Angptl2 Angiopoietin-related protein 2, Mus musculus [Q9R045]

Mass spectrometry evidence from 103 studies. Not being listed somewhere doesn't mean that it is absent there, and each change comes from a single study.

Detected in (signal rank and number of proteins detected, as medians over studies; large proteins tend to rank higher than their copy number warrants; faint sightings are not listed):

- muscle-tendon junction	no. 410 of 3400 (1 study)
- blood plasma	no. 470 of 2400 (1 study)
- urine	no. 320 of 610 (3 studies, 250 to 400)
- NCU10K cells	no. 890 of 3600 (1 study)
- lung fibroblasts	no. 1300 of 7100 (1 study)
- skeletal muscle	no. 1100 of 4900 (4 studies, 410 to 5500)
- glomeruli	no. 1700 of 9700 (1 study)
- podocytes	no. 1400 of 5500 (2 studies, 720 to 2000)
- nucleus pulposus	no. 1300 of 4300 (1 study)
- thoracic aorta	no. 2000 of 7900 (1 study)
- glomerulus	no. 1800 of 6300 (3 studies, 1600 to 4000)
- tendon	no. 1200 of 3000 (2 studies, 1200 to 1300)
- tenocytes	no. 1800 of 6200 (1 study)
- lymph node fibroblastic reticular cells	no. 1300 of 2800 (1 study)
- cerebrospinal fluid	no. 1100 of 2100 (2 studies, 850 to 1400)
- skin	no. 1900 of 5400 (2 studies, 1000 to 2800)
- blood myeloid cells	no. 2100 of 6000 (1 study)
- forepaw	no. 1700 of 3500 (1 study)
- fibroblasts	no. 2800 of 7900 (1 study)
- embryonic fibroblasts	no. 2500 of 6500 (15 studies, middle half 2000 to 4000)
- kidney glomerulus	no. 3100 of 8800 (1 study)
- aorta	no. 2300 of 4600 (2 studies, 1800 to 2800)
- C2C12 cells	no. 2700 of 6100 (2 studies, 2200 to 3100)
- paw skin	no. 2900 of 6900 (2 studies, 2600 to 3200)
- hematopoietic progenitor cells	no. 2900 of 6600 (1 study)
- subcutaneous adipose tissue	no. 3400 of 8700 (1 study)
- kidney	no. 3300 of 7500 (2 studies, 3100 to 3500)
- visceral adipose tissue	no. 3600 of 8700 (1 study)
- lung	no. 3700 of 8400 (3 studies, 2200 to 4900)
- right atrium	no. 3000 of 5500 (2 studies, 2800 to 3200)
- stomach	no. 3600 of 7700 (2 studies, 2400 to 4700)
- diaphragm	no. 3200 of 6100 (1 study)
- NIH-3T3 cells	no. 3100 of 5700 (3 studies, 2300 to 3400)
- primary myoblasts	no. 3100 of 5000 (2 studies, 2100 to 4000)
- intestine	no. 3900 of 7800 (2 studies, 3100 to 4700)
- muscle stem cells	no. 3700 of 6900 (1 study)
- bone marrow-derived macrophages	no. 3500 of 6100 (1 study)
- cardiac outflow tract	no. 3700 of 6200 (1 study)
- immortalized bone marrow-derived macrophages	no. 3400 of 5100 (1 study)
- epididymal white adipose tissue	no. 3700 of 5900 (2 studies, 2600 to 4900)
- ML-1 cells	no. 4100 of 7000 (1 study)
- brown adipose tissue	no. 4100 of 7000 (2 studies)
- ovary	no. 4300 of 6900 (2 studies, 3800 to 4700)
- large intestine	no. 4500 of 7300 (1 study)
- sciatic nerve	no. 4400 of 7000 (3 studies, 3200 to 4600)
- adipose tissue	no. 4400 of 6500 (1 study)
- BV-2 cells	no. 4900 of 8100 (1 study)
- spleen	no. 5500 of 8300 (1 study)
- posterior presomitic mesoderm	no. 5300 of 7800 (1 study)
- somites	no. 5400 of 7800 (1 study)

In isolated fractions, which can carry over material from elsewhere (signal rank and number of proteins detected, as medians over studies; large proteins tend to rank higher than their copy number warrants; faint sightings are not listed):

- C2C12 cells, extracellular vesicles	no. 52 of 540 (1 study)
- B16-F10 cells, extracellular vesicles	no. 100 of 1400 (2 studies, 73 to 140)
- pancreatic ductal adenocarcinoma cells, integrin adhesion complexes	no. 64 of 420 (1 study)
- B16-F1 cells, extracellular vesicles	no. 150 of 1500 (1 study)
- B16-F1R2 cells, extracellular vesicles	no. 160 of 1500 (1 study)
- MC3T3-E1 osteoblasts, extracellular vesicles	no. 130 of 650 (1 study)
- 9091 pancreatic cancer cells, culture medium	no. 360 of 2700 (1 study)
- 3T3-J2 fibroblasts, culture medium	no. 270 of 1100 (1 study)
- Melan-A cells, extracellular vesicles	no. 240 of 830 (1 study)
- tail tendon, soluble fraction	no. 650 of 2600 (1 study)
- cancer-associated fibroblasts, culture medium	no. 900 of 3400 (1 study)

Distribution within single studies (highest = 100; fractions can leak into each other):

- right atrium 100, left atrium 43, left ventricle 15, right ventricle 12
- paw skin 100, sciatic nerve 41, dorsal root ganglion 27
- fractions of 4T1 cells: small extracellular vesicles 100, motile vesicles 29, 2800 g pellet 22, large extracellular vesicles 17, down to blebbisomes 13

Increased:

- low-quality vs standard-quality feeder layer, medium at 16 h — conditioned medium of lethally irradiated mouse 3T3-J2 fibroblast feeder cells — 2.8-fold (n=3)
- high-fat diet vs normal chow diet — aorta arch of adult male Ldlr-/- mice — 4-fold (n=5)
- high-fat diet vs regular chow diet, 6 months — aorta of Ldlr-deficient mice — 2.5-fold (n=4)
- GATA-2 -77 enhancer mutant vs wild type — FACS-sorted blood progenitor cells from mice — quantified only in -77 mutant (n=3)
- methyl beta-cyclodextrin (24 h) vs vehicle — membrane fraction of bone marrow cells from INR leukemic mice cultured ex vivo — 1.7-fold (n=3)
- FOXK1 overexpression vs empty vector, both activated with CD3/CD28 for 24 h — primary CD4+ T cells from mice transduced with a Foxk1 vector vs primary CD4+ T cells from mice transduced with an empty vector — 1.8-fold (n=4)
- FOXK1 overexpression vs empty vector, both activated with CD3/CD28 for 48 h — primary CD4+ T cells from mice transduced with a Foxk1 vector vs primary CD4+ T cells from mice transduced with an empty vector — 2.9-fold (n=4)
- CD3/CD28 activation for 24 h vs non-stimulated, empty vector — primary CD4+ T cells from mice transduced with an empty vector — quantified only in Control 24 h (n=4)
- CD3/CD28 activation for 48 h vs non-stimulated, empty vector — primary CD4+ T cells from mice transduced with an empty vector — quantified only in Control 48 h (n=4)
- CYLD-deficient vs wild-type, day 3 of reprogramming — mouse embryonic fibroblasts and early iPSC colonies during reprogramming with Yamanaka factors — 2-fold (n=3)
- Dmxl1 and Dmxl2 double knockout vs control sgRNA — conditioned Opti-MEM medium (secretome) of doxycycline-induced Cas9 mouse embryonic fibroblasts — 4-fold (n=5)
- Elp3 knockout vs control, both DMSO — mouse EPP2 pancreatic cancer cells with doxycycline-induced Cas9 — 1.6-fold (n=5)
- Ctu1 knockout vs control, both with 50 nM rapamycin — mouse EPP2 pancreatic cancer cells with doxycycline-induced Cas9 — 1.8-fold (n=5)
- Elp3 knockout vs control, both with 50 nM rapamycin — mouse EPP2 pancreatic cancer cells with doxycycline-induced Cas9 — 1.8-fold (n=5)
- 50 nM rapamycin (40 h) vs DMSO in Ctu1 knockout cells — mouse EPP2 pancreatic cancer cells with doxycycline-induced Cas9 — 1.5-fold (n=5)
- AAV wild-type Rbm20 vs PBS, in wild-type mice — hearts of mice — 1.6-fold (n=4)
- Rbm20-R636Q homozygous (DCM) vs wild type, both given PBS — hearts of mice — 1.4-fold (n=4)
- Erk1 R84S vs wild-type Erk1, day 3 — NIH3T3 mouse fibroblast stable clones expressing human Erk1 — 1.9-fold (n=3)
- Erk1 R84H vs wild-type Erk1, day 3 — NIH3T3 mouse fibroblast stable clones expressing human Erk1 — 2.5-fold (n=3)
- ERK inhibitor (24 h) vs DMSO — primary myoblasts isolated from mouse gastrocnemius muscle and expanded in culture — 2.3-fold (n=3)
- old (20 months) vs young (3 months) — right atrium of male C57BL/6J mice — 1.7-fold (n=5)
- Pkp2 conditional knockout vs control — right ventricle of mice — 1.4-fold (n=5)
- spared nerve injury vs sham surgery, 14 days after — sciatic nerve of 4-week-old male mice — 1.7-fold (n=6)
- smooth muscle-specific LRP1 knockout vs wild type — superior mesenteric artery of 14-week-old mice — 11-fold (n=4)
- old (20 months) vs young (3 months) — ventricular septum of male C57BL/6J mice — 1.7-fold (n=5)

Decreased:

- trametinib plus nintedanib (3 days) vs untreated — secreted proteins in concentrated culture supernatant of mouse 9091 pancreatic cancer cells — 43-fold (n=3)
- trametinib plus nintedanib (7 days) vs untreated — secreted proteins in concentrated culture supernatant of mouse 9091 pancreatic cancer cells — 180-fold (n=3)
- DSS colitis day 10 vs healthy — decellularized extracellular matrix of colon from mice — 3.1-fold (n=5)
- DSS colitis day 38 vs healthy — decellularized extracellular matrix of colon from mice — 2.9-fold (n=5)
- DSS colitis day 80 vs healthy — decellularized extracellular matrix of colon from mice — 2-fold (n=5)
- oxaliplatin (50 uM, 48 h) vs vehicle — cultured dorsal root ganglion explants of adult wild-type mice — 1.6-fold (n=4)
- day 3 vs day 0 of reprogramming, wild-type — mouse embryonic fibroblasts and early iPSC colonies during reprogramming with Yamanaka factors — 3-fold (n=3)
- day 3 vs day 0 of reprogramming, CYLD-deficient — mouse embryonic fibroblasts and early iPSC colonies during reprogramming with Yamanaka factors — 1.8-fold (n=3)
- LPS (6 h) vs untreated — immortalised bone marrow-derived macrophages (iBMDM) from mice, control sgRNA — 2-fold (n=4)
- LPS (12 h) vs untreated — immortalised bone marrow-derived macrophages (iBMDM) from mice, control sgRNA — 1.8-fold (n=4)
- high-fat diet-induced obesity vs chow-fed control — inguinal white adipose tissue of adult male C57BL/6J mice — 1.7-fold (n=5)
- wild-type Citrobacter rodentium infection vs uninfected — intestinal epithelial cells isolated from the colon of mice — 1.4-fold (n=2)
- 4 weeks vs 1 week of age — kidney of C57BL/6J mice — 1.6-fold (n=10)
- 32 °C vs 37 °C, both in 350 mOsm/l medium — quiescent primary lung fibroblasts from mice, grown to confluence in culture — 1.5-fold (n=2)
- Neisseria OMVs (50 µg/mL, 24 h) vs PBS — mouse macrophages in culture — 3.2-fold (n=3)
- day 21 vs day 7 of osteogenic differentiation — matrix vesicles isolated from extracellular matrix of MC3T3-E1 mouse osteoblast cultures — 3.1-fold (n=3)
- Ndufs4 knockout vs non-targeting control — allograft tumors of mouse melanoma cells grown in C57BL/6 mice — 1.6-fold (n=4)
- day 3 vs day 1 after plating, wild-type Erk1 — NIH3T3 mouse fibroblast stable clones expressing human Erk1 — 2-fold (n=3)
- BB94 vs DMSO — conditioned medium of cultured pancreatic cancer cells derived from KPCP mouse tumors — 2.1-fold (n=3)

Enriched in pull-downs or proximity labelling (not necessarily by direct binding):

- Twinkle-K320E-APEX2 vs empty vector — APEX2 proximity-labelling streptavidin pull-downs from mouse C2C12 myoblasts — 5.3-fold (n=3)
- RACK2 pull-down vs beads without RACK2, both with 10 uM KIKIC peptide — pull-downs with avidin beads from mouse liver lysate — 2.7-fold (n=2)
- CLOCK pull-down vs IgG control, ZT4 — chromatin immunoprecipitates from formaldehyde-crosslinked lung of C57BL/6N mice — quantified only in CLOCK ZT4 (n=3)
- CLOCK pull-down vs IgG control, ZT7 — chromatin immunoprecipitates from formaldehyde-crosslinked lung of C57BL/6N mice — quantified only in CLOCK ZT7 (n=3)
- CLOCK pull-down vs control IgG — anti-BMAL1, anti-CLOCK and control IgG chromatin pull-downs from crosslinked nuclear extracts of lung of adult C57BL/6N mice — quantified only in Lung CLOCK (n=4)

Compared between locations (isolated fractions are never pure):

- MoVes vs small EVs — extracellular vesicles from mouse 4T1 breast cancer cells — 3-fold lower (n=3)
- MoVes vs large EVs — extracellular vesicles from mouse 4T1 breast cancer cells — 1.5-fold higher (n=3)
- distal vs proximal colon epithelium — Mus musculus — 1.6-fold higher (n=4)
- podocytes vs endothelial cells — Mus musculus — quantified only in podocyte (n=5)
- right atrium vs right ventricle — heart tissue of mice — 7.9-fold higher (n=3)
- tendon vs muscle-tendon junction — soleus muscle of mice, dissected into parts — 4.9-fold lower (n=4)